# Proteins in pooled exfoliated epidermis from human hands, ProteaseMAX extraction with overnight trypsin digestion

Outer epidermal skin was collected from the hands and fingers of adult donors with a foot-file exfoliation device, and equal amounts from each donor were pooled. Proteins were extracted by sonication and heating in ProteaseMAX, a degradable surfactant that helps solubilize tough, cross-linked material, then digested with trypsin for 16 hours at 37 °C. The work aimed to optimize sample preparation for forensic protein analysis of skin.

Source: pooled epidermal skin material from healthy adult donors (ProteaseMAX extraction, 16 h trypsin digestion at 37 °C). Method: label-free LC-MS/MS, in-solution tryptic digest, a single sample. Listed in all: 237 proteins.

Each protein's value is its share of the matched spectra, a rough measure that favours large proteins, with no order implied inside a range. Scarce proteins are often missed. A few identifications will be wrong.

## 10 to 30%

| gene name | protein |
| --- | --- |
| KRT1 | Keratin, type II cytoskeletal 1 |

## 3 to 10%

| gene | name |
| --- | --- |
| DSP | Desmoplakin |
| KRT10 | Keratin, type I cytoskeletal 10 |
| KRT2 | Keratin, type II cytoskeletal 2 epidermal |
| KRT9 | Keratin, type I cytoskeletal 9 |

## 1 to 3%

| gene name | protein name |
| --- | --- |
| ALB | Albumin |
| ANXA2 | Annexin A2 |
| ARG1 | Arginase-1 |
| AZGP1 | Zinc-alpha-2-glycoprotein |
| CASP14 | Caspase-14 |
| DSC1 | Desmocollin-1 |
| DSG1 | Desmoglein-1 |
| ENO1 | Alpha-enolase |
| KRT14 | Keratin, type I cytoskeletal 14 |
| KRT5 | Keratin, type II cytoskeletal 5 |
| KRT6A | Keratin, type II cytoskeletal 6A |
| SBSN | Suprabasin |
| SERPINA12 | Serpin A12 |
| TGM3 | Protein-glutamine gamma-glutamyltransferase E |

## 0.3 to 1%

| symbol | protein |
| --- | --- |
| ACTB | Actin, cytoplasmic 1 |
| BLMH | Bleomycin hydrolase |
| CALML5 | Calmodulin-like protein 5 |
| CAPN1 | Calpain-1 catalytic subunit |
| CAT | Catalase |
| CDSN | Corneodesmosin |
| CPA4 | Carboxypeptidase A4 |
| CST6 | Cystatin-M |
| CSTA | Cystatin-A |
| CTSD | Cathepsin D |
| DCD | Dermcidin |
| DMKN | Dermokine |
| DSC3 | Desmocollin-3 |
| EEF2 | Elongation factor 2 |
| FABP5 | Fatty acid-binding protein 5 |
| FLG | Filaggrin |
| FLG2 | Filaggrin-2 |
| FLNB | Filamin-B |
| GAPDH | Glyceraldehyde-3-phosphate dehydrogenase |
| GDI2 | Rab GDP dissociation inhibitor beta |
| GGCT | Gamma-glutamylcyclotransferase |
| GGH | Gamma-glutamyl hydrolase |
| GSN | Gelsolin |
| HRNR | Hornerin |
| HSPA5 | Endoplasmic reticulum chaperone BiP |
| IL36G | Interleukin-36 gamma |
| JUP | Junction plakoglobin |
| KRT16 | Keratin, type I cytoskeletal 16 |
| KRT17 | Keratin, type I cytoskeletal 17 |
| KRT23 | Keratin, type I cytoskeletal 23 |
| KRT78 | Keratin, type II cytoskeletal 78 |
| KRT80 | Keratin, type II cytoskeletal 80 |
| LGALS7 | Galectin-7 |
| LMNA | Prelamin-A/C |
| MYH9 | Myosin-9 |
| P0DOX5 | Immunoglobulin gamma-1 heavy chain |
| P0DOX7 | Immunoglobulin kappa light chain |
| PGK1 | Phosphoglycerate kinase 1 |
| PIP | Prolactin-inducible protein |
| PKM | Pyruvate kinase PKM |
| PLEC | Plectin |
| PNP | Purine nucleoside phosphorylase |
| PRDX1 | Peroxiredoxin-1 |
| PRDX2 | Peroxiredoxin-2 |
| SERPINB12 | Serpin B12 |
| SERPINB3 | Serpin B3 |
| SERPINB7 | Serpin B7 |
| TPI1 | Triosephosphate isomerase |
| TXN | Thioredoxin |
| UBA52 | Ubiquitin-ribosomal protein eL40 fusion protein |
| VCL | Vinculin |

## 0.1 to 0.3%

| gene name | name |
| --- | --- |
| A2ML1 | Alpha-2-macroglobulin-like protein 1 |
| ALDH7A1 | Alpha-aminoadipic semialdehyde dehydrogenase |
| ALDOA | Fructose-bisphosphate aldolase A |
| ANXA1 | Annexin A1 |
| ANXA11 | Annexin A11 |
| ANXA4 | Annexin A4 |
| ASAH1 | Acid ceramidase |
| CALML3 | Calmodulin-like protein 3 |
| CD59 | CD59 glycoprotein |
| CPE | Carboxypeptidase E |
| CTSC | Dipeptidyl peptidase 1 |
| CTSV | Cathepsin L2 |
| DDAH2 | Putative hydrolase DDAH2 |
| DPP3 | Dipeptidyl peptidase 3 |
| DPP7 | Dipeptidyl peptidase 2 |
| ECM1 | Extracellular matrix protein 1 |
| EIF6 | Eukaryotic translation initiation factor 6 |
| ENDOD1 | Endonuclease domain-containing 1 protein |
| EPPK1 | Epiplakin |
| FLNA | Filamin-A |
| GBA1 | Lysosomal acid glucosylceramidase |
| GDA | Guanine deaminase |
| GLRX | Glutaredoxin-1 |
| GSDMA | Gasdermin-A |
| GSTP1 | Glutathione S-transferase P |
| HAL | Histidine ammonia-lyase |
| HARS1 | Histidine--tRNA ligase, cytoplasmic |
| HBA1 | Hemoglobin subunit alpha |
| HBB | Hemoglobin subunit beta |
| HEXB | Beta-hexosaminidase subunit beta |
| HSPA1A | Heat shock 70 kDa protein 1A |
| HSPA8 | Heat shock cognate 71 kDa protein |
| HSPB1 | Heat shock protein beta-1 |
| IDE | Insulin-degrading enzyme |
| IGHA1 | Immunoglobulin heavy constant alpha 1 |
| IGHG2 | Immunoglobulin heavy constant gamma 2 |
| IGLC2 | Immunoglobulin lambda constant 2 |
| KLK5 | Kallikrein-5 |
| KLK7 | Kallikrein-7 |
| KLK8 | Kallikrein-8 |
| KRT6B | Keratin, type II cytoskeletal 6B |
| LAMP1 | Lysosome-associated membrane glycoprotein 1 |
| LTF | Lactotransferrin |
| MDH2 | Malate dehydrogenase, mitochondrial |
| MYH14 | Myosin-14 |
| NEU2 | Sialidase-2 |
| NME1 | Nucleoside diphosphate kinase A |
| NPEPPS | Puromycin-sensitive aminopeptidase |
| PARK7 | Parkinson disease protein 7 |
| PEBP1 | Phosphatidylethanolamine-binding protein 1 |
| PGM2 | Phosphopentomutase |
| PITHD1 | PITH domain-containing protein 1 |
| PKP1 | Plakophilin-1 |
| PLBD1 | Phospholipase B-like 1 |
| POF1B | Protein POF1B |
| PPIA | Peptidyl-prolyl cis-trans isomerase A |
| PSMA1 | Proteasome subunit alpha type-1 |
| PSMA2 | Proteasome subunit alpha type-2 |
| PSMA3 | Proteasome subunit alpha type-3 |
| PSMA4 | Proteasome subunit alpha type-4 |
| PSMA5 | Proteasome subunit alpha type-5 |
| PSMA7 | Proteasome subunit alpha type-7 |
| PSMB1 | Proteasome subunit beta type-1 |
| PSMB2 | Proteasome subunit beta type-2 |
| QSOX1 | Sulfhydryl oxidase 1 |
| RNASE7 | Ribonuclease 7 |
| RPN1 | Dolichyl-diphosphooligosaccharide--protein glycosyltransferase subunit 1 |
| S100A14 | Protein S100-A14 |
| SERPINB2 | Plasminogen activator inhibitor 2 |
| SERPINB8 | Serpin B8 |
| SFN | 14-3-3 protein sigma |
| SOD1 | Superoxide dismutase [Cu-Zn] |
| SPINK5 | Serine protease inhibitor Kazal-type 5 |
| SPRR1B | Cornifin-B |
| SPRR2G | Small proline-rich protein 2G |
| TF | Serotransferrin |
| TKT | Transketolase |
| TPM3 | Tropomyosin alpha-3 chain |

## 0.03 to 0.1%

| gene | name |
| --- | --- |
| AGA | N(4)-(beta-N-acetylglucosaminyl)-L-asparaginase |
| AHCY | Adenosylhomocysteinase |
| ALAD | Delta-aminolevulinic acid dehydratase |
| ALDH2 | Aldehyde dehydrogenase, mitochondrial |
| ALDH9A1 | 4-trimethylaminobutyraldehyde dehydrogenase |
| ANXA5 | Annexin A5 |
| ANXA7 | Annexin A7 |
| APOA1 | Apolipoprotein A-I |
| CALM1 | Calmodulin-1 |
| CAP1 | Adenylyl cyclase-associated protein 1 |
| CAPNS2 | Calpain small subunit 2 |
| CAPZA1 | F-actin-capping protein subunit alpha-1 |
| CAPZB | F-actin-capping protein subunit beta |
| CFL1 | Cofilin-1 |
| CHI3L1 | Chitinase-3-like protein 1 |
| COPB2 | Coatomer subunit beta' |
| CP | Ceruloplasmin |
| CREG1 | Protein CREG1 |
| CST3 | Cystatin-C |
| CTSA | Lysosomal protective protein |
| DCXR | L-xylulose reductase |
| DLST | Dihydrolipoyllysine-residue succinyltransferase component of 2-oxoglutarate dehydrogenase complex, mitochondrial |
| DNASE1L2 | Deoxyribonuclease-1-like 2 |
| DSC2 | Desmocollin-2 |
| FASN | Fatty acid synthase |
| FGB | Fibrinogen beta chain |
| FGG | Fibrinogen gamma chain |
| FSCN1 | Fascin |
| GLA | Alpha-galactosidase A |
| GM2A | Ganglioside GM2 activator |
| GSS | Glutathione synthetase |
| H2AC1 | Histone H2A type 1-A |
| H4C1 | Histone H4 |
| HSPA2 | Heat shock-related 70 kDa protein 2 |
| HSPE1 | 10 kDa heat shock protein, mitochondrial |
| IDS | Iduronate 2-sulfatase |
| IGHV3-7 | Immunoglobulin heavy variable 3-7 |
| IGKV3-20 | Immunoglobulin kappa variable 3-20 |
| IL1RN | Interleukin-1 receptor antagonist protein |
| KLK10 | Kallikrein-10 |
| KLK9 | Kallikrein-9 |
| KPRP | Keratinocyte proline-rich protein |
| KRT77 | Keratin, type II cytoskeletal 1b |
| LAMP2 | Lysosome-associated membrane glycoprotein 2 |
| LGALS3 | Galectin-3 |
| LGALSL | Galectin-related protein |
| LY6G6C | Lymphocyte antigen 6 complex locus protein G6c |
| LYPD3 | Ly6/PLAUR domain-containing protein 3 |
| LYPD5 | Ly6/PLAUR domain-containing protein 5 |
| LYPLA1 | Acyl-protein thioesterase 1 |
| LYZ | Lysozyme C |
| ME1 | NADP-dependent malic enzyme |
| MUCL1 | Mucin-like protein 1 |
| NAGK | N-acetyl-D-glucosamine kinase |
| NAXE | NAD(P)H-hydrate epimerase |
| NCSTN | Nicastrin |
| NPC2 | NPC intracellular cholesterol transporter 2 |
| NUDT5 | ADP-sugar pyrophosphatase |
| ORM1 | Alpha-1-acid glycoprotein 1 |
| PAFAH1B1 | Platelet-activating factor acetylhydrolase IB subunit beta |
| PERP | p53 apoptosis effector related to PMP-22 |
| PPIB | Peptidyl-prolyl cis-trans isomerase B |
| PSAPL1 | Proactivator polypeptide-like 1 |
| PSMA6 | Proteasome subunit alpha type-6 |
| PSMB7 | Proteasome subunit beta type-7 |
| RAB7A | Ras-related protein Rab-7a |
| RPSA2 | Small ribosomal subunit protein uS2B |
| S100A11 | Protein S100-A11 |
| S100A16 | Protein S100-A16 |
| S100A7 | Protein S100-A7 |
| SCGB1D2 | Secretoglobin family 1D member 2 |
| SDCBP2 | Syntenin-2 |
| SDR9C7 | Short-chain dehydrogenase/reductase family 9C member 7 |
| SELENBP1 | Methanethiol oxidase |
| SERPINA1 | Alpha-1-antitrypsin |
| SERPINB13 | Serpin B13 |
| SERPINB5 | Serpin B5 |
| SET | Protein SET |
| SLURP1 | Secreted Ly-6/uPAR-related protein 1 |
| TALDO1 | Transaldolase |
| TGM1 | Protein-glutamine gamma-glutamyltransferase K |
| TGM5 | Protein-glutamine gamma-glutamyltransferase 5 |
| TOLLIP | Toll-interacting protein |
| TUBA1A | Tubulin alpha-1A chain |
| TUFT1 | Tuftelin |
| TYMP | Thymidine phosphorylase |
| VDAC1 | Non-selective voltage-gated ion channel VDAC1 |
| VDAC2 | Non-selective voltage-gated ion channel VDAC2 |
| YWHAZ | 14-3-3 protein zeta/delta |

Differentiated epidermal keratins lead the list (KRT1, KRT10, KRT2), along with KRT9, which is characteristic of palm and sole skin, together with desmosome components (desmoplakin, desmoglein-1, desmocollin-1, plakoglobin, corneodesmosin) and cornification enzymes such as transglutaminase 3 and caspase-14. Sweat-derived proteins (zinc-alpha-2-glycoprotein, dermcidin, prolactin-inducible protein) and albumin and immunoglobulins probably come from secretions and residue on the skin surface rather than from keratinocytes themselves.